# Gbp7, Guanylate-binding protein 7 in Mus musculus

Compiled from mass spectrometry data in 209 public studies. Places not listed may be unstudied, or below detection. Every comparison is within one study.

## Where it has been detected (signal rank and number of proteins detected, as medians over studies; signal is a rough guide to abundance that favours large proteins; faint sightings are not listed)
- lymph node T cells [rank 600 of 7000 (1 study)]
- liver endothelial cells [rank 550 of 4100 (1 study)]
- reticulocytes [rank 400 of 2000 (1 study)]
- liver sinusoidal endothelial cells [rank 740 of 6500 (1 study)]
- hepatocellular carcinoma tumor [rank 310 of 1100 (1 study)]
- spinal cord macrophages [rank 870 of 8400 (1 study)]
- pre-B cells [rank 580 of 3100 (1 study)]
- activated splenocytes [rank 820 of 5000 (1 study)]
- cytotoxic T cells [rank 970 of 6600 (5 studies, 430 to 1000)]
- CD8+ T cells [rank 990 of 6600 (10 studies, middle half 760 to 1400)]
- ML-1 cells [rank 1000 of 7000 (1 study)]
- spleen T cells [rank 720 of 3300 (1 study)]
- Th17 cells [rank 990 of 6000 (1 study)]
- peritoneal exudate cells [rank 890 of 4700 (1 study)]
- peritoneal mast cells [rank 940 of 4700 (1 study)]
- CD4+ T cells [rank 1200 of 7100 (7 studies, 260 to 1700)]
- T cells [rank 1100 of 6100 (3 studies, 670 to 1600)]
- pericytes [rank 1100 of 5000 (1 study)]
- γδT17 cells [rank 1400 of 6100 (1 study)]
- preMegE bone marrow progenitors [rank 1200 of 4200 (1 study)]
- lung [rank 1400 of 6000 (14 studies, middle half 990 to 2100)]
- induced regulatory T cells [rank 1100 of 3800 (1 study)]
- blood progenitor cells [rank 1700 of 8300 (1 study)]
- spleen [rank 1800 of 7900 (6 studies, 960 to 2900)]
- heart left ventricle [rank 1500 of 5100 (2 studies, 1300 to 1600)]
- forearm bone [rank 1700 of 6400 (1 study)]
- T-cell blasts [rank 1400 of 4100 (1 study)]
- naive CD8+ T cells [rank 1500 of 4700 (2 studies, 1000 to 2000)]
- blood myeloid cells [rank 1700 of 6000 (1 study)]
- glomerular endothelial cells [rank 1400 of 4000 (1 study)]
- preCFU-E bone marrow progenitors [rank 1500 of 4400 (1 study)]
- naive CD4+ T cells [rank 1300 of 3100 (1 study)]
- bone marrow [rank 1800 of 6200 (3 studies, 1400 to 3100)]
- peritoneal macrophages [rank 1900 of 6800 (1 study)]
- femur [rank 1800 of 6200 (1 study)]
- pelvis [rank 1800 of 6100 (1 study)]
- colon [rank 2100 of 8200 (4 studies, 1000 to 2300)]
- kidney glomerulus [rank 2200 of 8800 (1 study)]
- kidney abscess (Mus musculus with Staphylococcus aureus) [rank 1100 of 2100 (1 study)]
- microglia [rank 2000 of 6700 (6 studies, 1500 to 2800)]
- lung neutrophils [rank 1600 of 4000 (2 studies, 1400 to 1700)]
- skin fibroblasts [rank 1800 of 5400 (1 study)]
- subcutaneous adipose tissue [rank 2400 of 8700 (1 study)]
- visceral adipose tissue [rank 2500 of 8700 (1 study)]
- subcutaneous white adipose tissue [rank 2300 of 7100 (2 studies, 2200 to 2400)]
- glomeruli [rank 2800 of 9700 (1 study)]
- mesangial cells [rank 1600 of 3500 (1 study)]
- Ba/F3 cells [rank 2100 of 5700 (1 study)]
- epididymal white adipose tissue [rank 2400 of 6700 (2 studies, 2300 to 2500)]
- Th2 cells [rank 2500 of 7200 (2 studies)]
- forebrain [rank 2600 of 7600 (1 study)]
- intestinal crypts [rank 1900 of 4100 (1 study)]
- preosteoclasts [rank 2200 of 5600 (1 study)]
- brain endothelial cells [rank 2000 of 4300 (5 studies, 460 to 2100)]
- peripheral nerve [rank 1600 of 2900 (1 study)]
- glomerulus [rank 2200 of 5300 (2 studies, 2100 to 2300)]
- immortalized bone marrow-derived macrophages [rank 2200 of 5100 (1 study)]
- thymus [rank 2700 of 8000 (1 study)]
- adipose tissue [rank 2500 of 6500 (1 study)]
- bone marrow-derived macrophages [rank 2500 of 6200 (5 studies, 1400 to 3600)]
- bEnd.3 cells [rank 2300 of 5600 (1 study)]
- cultured microglia [rank 2600 of 7000 (1 study)]
- mast cells [rank 2600 of 6600 (1 study)]
- bone marrow inflammatory monocytes [rank 2600 of 6700 (1 study)]
- gonadal adipose tissue [rank 2600 of 6400 (1 study)]
- sciatic nerve [rank 2300 of 5000 (2 studies, 1200 to 3400)]
- abscess interface (Mus musculus with Staphylococcus aureus) [rank 1500 of 2200 (1 study)]
- splenic red pulp macrophages [rank 2600 of 6400 (1 study)]
- small intestine [rank 2600 of 6000 (2 studies, 1600 to 3500)]
- hepatocytes [rank 2800 of 7100 (2 studies, 2200 to 3400)]
- skeletal muscle [rank 2300 of 4600 (3 studies, 1900 to 3100)]
- bone marrow monocytes [rank 2200 of 4100 (1 study)]
- rectus femoris muscle [rank 1800 of 2700 (1 study)]
- right ventricle [rank 2500 of 5100 (1 study)]
- liver [rank 2700 of 5800 (36 studies, middle half 2100 to 3000)]
- ileum [rank 2700 of 6100 (1 study)]
- blood basophils [rank 2200 of 3700 (1 study)]
- cortical cultures [rank 2400 of 4200 (1 study)]
- AML cells [rank 2800 of 5600 (1 study)]
- bone marrow neutrophils [rank 2300 of 3800 (2 studies, 2300 to 2400)]
- muscle [rank 2200 of 3500 (1 study)]
- heart [rank 2800 of 5700 (8 studies, middle half 2700 to 3500)]
- synovial fluid cells [rank 2100 of 3100 (1 study)]
- cortical cultures (Mus musculus with Human alphaherpesvirus 1) [rank 2500 of 4100 (1 study)]
- brown adipose tissue [rank 2700 of 4700 (5 studies, 2200 to 3600)]
- cortical neurons [rank 2900 of 5400 (1 study)]
- hippocampus [rank 3300 of 6800 (4 studies, 2700 to 5600)]
- right atrium [rank 3000 of 5500 (2 studies, 2700 to 3200)]
- left atrium [rank 2900 of 5300 (2 studies, 2700 to 3200)]
- B cells [rank 3400 of 6800 (2 studies, 2800 to 3900)]
- gastric epithelial cells [rank 2700 of 4400 (1 study)]
- spleen B cells [rank 3200 of 5900 (2 studies, 3000 to 3400)]
- kidney [rank 3400 of 6800 (7 studies, 2500 to 5300)]
- cardiomyocytes [rank 3200 of 5800 (2 studies, 3100 to 3200)]
- left ventricle [rank 3000 of 5200 (2 studies, 2300 to 3700)]
- ovary [rank 3500 of 6900 (2 studies, 3400 to 3600)]
- brain [rank 4100 of 9400 (3 studies, 1200 to 5600)]
- marginal zone B cells [rank 3000 of 4900 (1 study)]
- splenic marginal zone B cells [rank 3000 of 4900 (1 study)]
- intestine [rank 3800 of 7800 (2 studies, 2600 to 5100)]
- calvaria [rank 2900 of 4600 (1 study)]
- retina [rank 3400 of 6100 (2 studies, 1900 to 5000)]
- large intestine [rank 3800 of 7300 (1 study)]
- thoracic aorta [rank 4000 of 7900 (1 study)]
- stomach [rank 4000 of 7700 (3 studies, 3700 to 5100)]
- podocytes [rank 3500 of 5500 (2 studies, 2400 to 4700)]
- embryonic fibroblasts [rank 4200 of 7700 (1 study)]
- cortex [rank 3900 of 6700 (1 study)]
- gonadal white adipocytes [rank 4300 of 7600 (1 study)]
- mammary xenograft tumor (Homo sapiens with Mus musculus) [rank 4500 of 8100 (1 study)]
- distal colon [rank 3800 of 6000 (1 study)]
- proximal colon [rank 3800 of 5900 (1 study)]
- posterior presomitic mesoderm [rank 4400 of 7400 (1 study)]
- pancreas [rank 4600 of 7900 (1 study)]
- astrocytes [rank 4100 of 6100 (1 study)]
- intestinal epithelial cells [rank 4600 of 7300 (1 study)]
- striatum [rank 5000 of 8300 (2 studies, 4900 to 5200)]
- cerebral cortex [rank 5200 of 8600 (1 study)]
- anterior presomitic mesoderm [rank 4900 of 7500 (1 study)]
- testis [rank 5700 of 9500 (2 studies, 5500 to 5800)]
- thalamus [rank 5700 of 8800 (1 study)]

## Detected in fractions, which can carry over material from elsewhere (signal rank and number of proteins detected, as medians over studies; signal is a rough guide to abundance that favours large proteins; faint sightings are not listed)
- heart left ventricle, soluble fraction [rank 1200 of 5500 (1 study)]
- brain microvessels, microvascular fragments [rank 1900 of 9100 (1 study)]
- liver, cytoplasm [rank 1900 of 6600 (1 study)]

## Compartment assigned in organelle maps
- cytoplasm [liver]

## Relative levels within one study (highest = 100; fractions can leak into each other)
- glomerular endothelial cells 100, mesangial cells 67, podocytes 32
- microglia 100, cultured microglia 51, BV-2 cells 4
- liver 100, kidney 75, brain 47
- spleen 100, lung 99, small intestine 94, bone marrow 79, down to brain 17

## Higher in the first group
- aorta arch of adult male Ldlr-/- mice | high-fat diet vs normal chow diet | quantified only in High-fat diet (n=5)
- primary B cells from mouse lymph nodes, activated in culture | LPS + IL-4 stimulation vs naive | 6.3× (n=3)
- CD19+ B cells sorted from lymph nodes of adult C57BL/6 mice | LPS and IL-4 (24 h) vs naive | 2.4× (n=3)
- splenic CD23+ B cells from mice, purified and stimulated in vitro | TLR9 ligand added vs none, in wild-type B cells stimulated with anti-IgM and anti-CD40 | 1.5× (n=4)
- splenic CD23+ B cells from mice, purified and stimulated in vitro | TLR9 ligand added vs none, in Rock1 knockout B cells stimulated with anti-IgM and anti-CD40 | 1.4× (n=4)
- B cells purified from lymph nodes of adult C57BL/6 mice | anti-CD40 + IL-4 (40 h) vs naive | 4.9× (n=3)
- B cells purified from lymph nodes of adult C57BL/6 mice | anti-IgM + anti-CD40 (40 h) vs naive | 3.1× (n=3)
- B cells purified from lymph nodes of adult C57BL/6 mice | anti-IgM + anti-CD40 + IL-4 (40 h) vs naive | 2.2× (n=3)
- B cells purified from lymph nodes of adult C57BL/6 mice | anti-IgM + IL-4 (40 h) vs naive | 1.9× (n=3)
- blood plasma of haptoglobin-knockout mice | 5 days after Trypanosoma brucei brucei infection vs before infection, in haptoglobin-knockout mice | quantified only in Hp-/-, infected (n=4)
- bone marrow-derived macrophages differentiated in vitro with M-CSF from C57BL/6J mice | LPS (10 ng/ml, 24 h) vs untreated | 3.9× (n=4)
- bone marrow-derived macrophages from C57BL/6 mice differentiated in culture with M-CSF | PGN4.9 nanoadjuvant vs no nanoadjuvant, in IL-4-polarised macrophages | 5.3× (n=3)
- Ly6C-high CD11b-low monocytes (homeostatic osteoclast precursors) sorted from bone marrow of mice | chronic inflammation vs control, in CD11b-low precursors | 1.9× (n=4)
- CD8 T cells sorted from lymph nodes of P14 TCR-transgenic mice after in vitro peptide stimulation | PD184352 (2 uM) vs no inhibitor, both GP33-stimulated for 24 h | 1.8× (n=3)
- isolated colonic epithelial cells of mice | Citrobacter rodentium infection (14 days) vs uninfected, in Dhps floxed mice | quantified only in floxed infected (n=4)
- EpCAM+ colonic epithelial cells sorted from distal colon of C57BL/6 mice | wild-type C. rodentium-attached cells (6 dpi) vs uninfected | 1.4× (n=3)
- EpCAM+ colonic epithelial cells sorted from distal colon of C57BL/6 mice | C. rodentium-attached vs non-attached cells, wild-type infection at 6 dpi | 2× (n=3)
- EpCAM+ colonic epithelial cells sorted from distal colon of C57BL/6 mice | C. rodentium-attached vs non-attached cells, CRM12 infection at 6 dpi | 1.7× (n=3)
- distal colon of mice | treated vs untreated | 3.5× (n=8)
- immortalized adult-derived mouse microglial (IMG) cells | LPS (24 h) vs untreated, in wild type cells | 20× (n=3)
- immortalized bone-marrow-derived macrophages from mice | extracellular Kdo2-lipid A (1 ng/mL, 24 h) vs untreated | 8.2× (n=3)
- immortalized bone-marrow-derived macrophages from mice | Pam3CSK4 priming then transfected Kdo2-lipid A vs untreated | 16× (n=3)
- intestinal epithelial cells isolated from the colon of mice | wild-type Citrobacter rodentium infection vs uninfected | 1.6× (n=2)
- kidney of adult mice | unilateral ureteral obstruction vs sham operation | quantified only in UUO (n=5)
- kidney of C57BL/6J mice | 4 weeks vs 1 week of age | 1.6× (n=10)
- macrophages differentiated in culture from mouse Hoxb8 progenitors with M-CSF | LPS (100 ng/ml, 24 h) vs untrained | 6.5× (n=4)
- macrophages differentiated in culture from mouse Hoxb8 progenitors with M-CSF | poly(I:C) (10 µg/ml, 24 h) vs untrained | 7.5× (n=4)
- pancreas of mice | cerulein-induced acute pancreatitis vs sham | 1.6× (n=6)
- proximal colon of mice | treated vs untreated | 3.5× (n=8)
- RAW264.7-Dox-Cas9 mouse macrophage cells with Cas9 induced by doxycycline | LPS vs untreated, in ROSA control knockout cells | 8.4× (n=3)
- right ventricle of adult mice | high-fat diet, L-NAME and chronic hypoxia vs standard chow diet | 2.2× (n=4)
- spleen of C57BL/6J mice | 4 weeks vs 1 week of age | 1.5× (n=10)

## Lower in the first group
- primary B cells from mouse lymph nodes | activated vs naive | 6.2× (n=3)
- primary CD4+ T cells from mice transduced with an empty vector | CD3/CD28 activation for 24 h vs non-stimulated, empty vector | 1.7× (n=4)
- primary CD4+ T cells from mice transduced with an empty vector | CD3/CD28 activation for 48 h vs non-stimulated, empty vector | 2.4× (n=4)
- mouse embryonic stem cell-derived gastruloids | 48 h vs 0 h | quantified only in 0 h (n=3)
- mouse embryonic stem cell-derived gastruloids | 72 h vs 0 h | quantified only in 0 h (n=3)
- mouse embryonic stem cell-derived gastruloids | 96 h vs 0 h | quantified only in 0 h (n=3)
- mouse embryonic stem cell-derived gastruloids | 120 h vs 0 h | quantified only in 0 h (n=3)
- immortalized adult-derived mouse microglial (IMG) cells | Kdm5b knockout pool vs wild type, both with LPS for 24 h | 2× (n=3)
- immortalized bone-marrow-derived macrophages from mice | extracellular lipid IVa vs extracellular Kdo2-lipid A (1 ng/mL, 24 h) | 13× (n=3)
- inguinal white adipose tissue of adult male C57BL/6J mice | high-fat diet-induced obesity vs chow-fed control | 1.5× (n=5)
- livers of adult female mice after 24 h fasting | hepatocyte Tsc1 knockout with RagA GTP vs wild type | 1.4× (n=4)
- naive CD4+ T cells purified from spleens of mice | 24 h activation with anti-CD3/CD28 vs resting, young mice | 6.6× (n=3)
- RAW264.7-Dox-Cas9 mouse macrophage cells with Cas9 induced by doxycycline | Psmb7 knockout vs ROSA control knockout, both stimulated with LPS | 1.8× (n=3)
- subcutaneous white adipose tissue of male C57BL/6J mice | cold (5 °C) vs thermoneutral (30 °C), 3 weeks | 1.5× (n=5)

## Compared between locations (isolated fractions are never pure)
- Mus musculus | isolated brain endothelial cells vs full brain tissue | 140× higher (n=4)
- Mus musculus | kidney vs brain | 1.6× higher (n=2)
- Mus musculus nuclear extract | kidney vs liver, ZT4 | 1.6× lower (n=3)
- Mus musculus nuclear extract | kidney vs liver, ZT10 | 1.8× lower (n=3)
- Mus musculus | liver vs brain | 2.1× higher (n=2)
- Mus musculus | podocytes vs endothelial cells | 3.1× lower (n=5)
- Mus musculus T-cell blasts | exosomes vs parental cell lysate | 2.3× lower (n=3)
- Mus musculus T-cell blasts | exosomes vs parental cell lysate | 2.6× lower (n=3)
- Mus musculus T-cell blasts | CD8+ vs CD4+ T-cell blast lysate | 1.5× higher (n=3)